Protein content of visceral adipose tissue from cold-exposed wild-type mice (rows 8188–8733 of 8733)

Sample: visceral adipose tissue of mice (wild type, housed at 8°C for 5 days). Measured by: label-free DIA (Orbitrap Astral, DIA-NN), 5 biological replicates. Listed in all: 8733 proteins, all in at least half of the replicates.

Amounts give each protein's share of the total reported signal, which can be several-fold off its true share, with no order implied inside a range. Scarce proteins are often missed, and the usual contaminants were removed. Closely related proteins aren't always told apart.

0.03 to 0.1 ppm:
Abhd13
Acap1
Acnat1
Adam22
Adamts1
Adck2
Adig
Anks3
Anks6
Ap5s1
Arl5b
Atf6
Atrnl1
Axin1
B4galt4
Bbs1
Brd7
Brd9
Cactin
Cass4
Ccdc88b
Cd2bp2
Cd3e
Cdk5rap2
Cdr2l
Cdyl
Cep120
Cfap298
Cgn
Cibar1
Cip2a
Clic3
Cwc25
Desi2
Det1
Dffb
Dlg2
Dnajc14
Eapp
Eps8l1
Errfi1
Faap100
Fads6
Fam135a
Fam234b
Fdx2
Ficd
Fiz1
Fpgt
Frmd4b
Frmd6
Ggnbp2
Gid8
Gins1
Gle1
Gnaz
Gnb1l
Gtf2h1
Gtf2ird1
Haus3
Hbb-y
Hmbox1
Hmces
Hmg20b
Ing3
Ino80
Ipcef1
Itgbl1
Iyd
Josd2
Kbtbd4
Kcnb1
Kcp
Kdm8
Kif5c
Klf13
Larp6
Lctl
Lect2
Lig4
Lrmda
Lrrc20
Ltv1
Mamdc2
Map3k1
Map9
Marf1
Mcrs1
Med25
Mief2
Mpnd
Mrtfa
Msmo1
Naa38
Neu3
Nkrf
Nop53
Nsd3
Nsmce2
Ogg1
Orc3
Parp16
Parvg
Pbx2
Pbx3
Pik3r5
Plpp5
Pmepa1
Ppp3cc
Prkcq
Prmt6
Psd4
Pyroxd2
Q3TTL0 – Uncharacterized protein C3orf38 homolog
Rab42
Rad54l2
Rbmx2
Rnf13
Rnf130
Rnf220
Rnf34
Rpap2
Rrn3
Rrp7a
Sbno2
Sema6b
Shoc1
Slc22a5
Slc6a9
Sned1
Sp2
Spire1
Srfbp1
St3gal4
St6galnac4
Stard8
Tada3
Taf10
Tatdn3
Tmem100
Tmem67
Tnfsf10
Topbp1
Treml1
Trim30a
Trmt10a
Tsen15
Tsku
Tspyl1
Tyw3
Uvssa
Vps37b
Wasf1
Wdr53
Yaf2
Zbtb33
Zdhhc4
Znf609
Znf654

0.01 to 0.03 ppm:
Abcb11
Abhd17c
Abtb3
Acd
Actr6
Adamtsl1
Adgra2
Adra1a
Agap2
Ahr
Aim2
Akirin2
Angpt2
Ankrd49
Anln
Apbb1
Arap2
Arel1
Arhgap44
Arid5b
Arsg
Asb1
Aste1
Atf6b
Atp10a
B3gnt3
Bag4
Bcl6
Bloc1s2
Brd8
Brms1l
Brwd1
Caap1
Cbx4
Cc2d2a
Ccdc126
Ccdc137
Ccdc85a
Ccm2l
Ccn1
Ccn2
Ccndbp1
Cdkn1c
Cep250
Chek2
Chst7
Cinp
Cldn3
Cluap1
Cnnm4
Cobl
Cpt1c
Crebrf
Cyyr1
Ddb2
Ddx31
Ddx54
Ddx55
Dhx33
Diras2
Disc1
Dnajb9
Dus4l
Ebag9
Efnb2
Emsy
Entpd7
Epc1
Epha4
Ermap
Esf1
Etv3
Fam117a
Fam53b
Fbxl3
Fbxo10
Fgd3
Fosl2
Foxo3
Frs2
Fsd1l
Fsd2
Fv1
Gbgt1
Gdf10
Gdpd5
Gja5
Gmcl1
Gna15
Grcc10
Gtdc1
Hbp1
Hells
Hipk3
Hirip3
Hmgcr
Ift56
Igfbp2
Inhbb
Ino80b
Irf8
Jade2
Jade3
Jun
Kank4
Kansl1
Kcnj15
Kctd6
Kdm1b
Kdm5b
Kif7
Kifc1
Klhdc10
Klhdc3
Klhl12
Klhl18
Klhl20
Klhl36
Lamc3
Lancl3
Lats2
Lin54
Lysmd2
Mafb
Maff
Mb21d2
Mbd1
Mbtd1
Mdk
Mecom
Med13
Mef2a
Meis1
Mettl25
Mfsd6
Mgat4a
Mmrn1
Mpg
Msh3
N4bp3
Naf1
Ndfip1
Ndst2
Nebl
Nek3
Nek8
Nfatc2ip
Nhsl1
Nrde2
Nsa2
Ntn4
Nudt22
Oas2
Oasl2
Ogfrl1
Oscp1
Pabir1
Pard3b
Pcdh19
Pde10a
Phf12
Phf21a
Pias2
Pkn3
Plekhg2
Plekhh2
Plpp2
Plxna3
Plxnb1
Pnliprp1
Pot1
Ppdpf
Prdm10
Prickle3
Prkcz
Prpf40b
Ptpdc1
Ptpn3
Pxdc1
Rad51d
Rarg
Rasd1
Rbm34
Rftn2
Rfxap
Rgs12
Rgs14
Rif1
Riok2
Rlim
Rnaseh1
Rnf150
Rnf6
Rpf1
Rsbn1
Rsrp1
Rundc1
Runx2
Rusc1
Rwdd2b
Scd4
Scn1b
Sdad1
Sema3f
Sema3g
Senp6
Sesn3
Setd1b
Sfxn4
Sgsm3
Sh3rf1
Siah1a
Slc25a29
Slc25a30
Slc30a4
Slc39a6
Slc45a4
Slfn9
Smim7
Smn1
Snx25
Snx32
Srgap1
St14
St3gal3
Stap2
Stoml1
Surf2
Suz12
Tcf12
Tcf15
Tepsin
Terf2ip
Tfpi
Tinf2
Tk1
Tmc6
Tmem132a
Tmem134
Tmem164
Tmem231
Tmem35a
Tmem50a
Tnfrsf14
Tnrc18
Traf1
Traf3ip2
Trim27
Trim36
Ttc36
Tti1
Ttyh3
Twnk
Ubxn2a
Ugcg
Unc5b
Usp11
Usp13
Ust
Wbp4
Wdcp
Wdr76
Yeats2
Zbp1
Zcchc17
Zcchc2
Zdhhc18
Zfp36
Znf280d
Znf451
Znf629
Znf655
Znf687
Zzz3

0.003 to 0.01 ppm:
Abcg3
Adamts12
Adgra3
Anapc11
Angptl3
Arid4b
Art4
Atg4d
Bcor
Ccdc85c
Cdpf1
Cebpd
Cep164
Cep43
Cftr
Chpf
Colec11
Dcun1d4
Dus1l
Endov
Entrep1
Ezh1
Fam13c
Fzr1
Gabra3
Galnt6
Gem
Gpatch1
Gpbp1l1
Gstcd
Hgf
Ice2
Igsf10
Irf4
Kat14
Kctd20
Kdm3a
Kdm4a
Klf14
Kmt2b
Lin9
Lipf
Lpcat4
Lrch2
Lrrc8b
Ltbr
Ly6h
Maml1
Med13l
Med26
Mplkip
Msl2
Nfasc
Nfatc4
Nfe2l1
Nlgn4l
Nsun5
Nthl1
Olfm2
Pagr1a
Pkp1
Plpp7
Pop5
Ppm1d
Q8BGC1 – UPF0489 protein C5orf22 homolog
Rnpc3
Sema5a
Setdb2
Setx
Sgip1
Sh3tc2
Slc41a1
St6gal1
Ston2
Syt15
Syt7
Tada1
Tasp1
Tbc1d9
Tctn2
Tfpt
Tmem39b
Tmem47
Tmem98
Tnrc6a
Togaram1
Tp53
Trim13
Trpm4
Uty
Vps9d1
Wrap73
Zbtb4
Znf263
Znf574

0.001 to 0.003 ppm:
Abca5
Cep68
Cfap300
Ecm2
Entr1
Fam111a
Nckap5l
Ndfip2
Qser1
Rapgef5
Raver2
Slc35e2a
Sox17
Supt20h
Tfdp1
Tmem220
Znf652

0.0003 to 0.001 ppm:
Gon4l